MRPL16 – Large ribosomal subunit protein uL16m, Bos taurus

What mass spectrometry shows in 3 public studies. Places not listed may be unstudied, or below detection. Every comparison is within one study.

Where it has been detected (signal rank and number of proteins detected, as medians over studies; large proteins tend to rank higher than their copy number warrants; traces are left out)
myoblasts  #1100 of 4800 (1 study)
kidney  #2900 of 5200 (1 study)

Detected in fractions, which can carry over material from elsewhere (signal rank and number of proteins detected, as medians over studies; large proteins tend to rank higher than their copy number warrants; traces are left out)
heart, mitochondria  #620 of 3500 (1 study)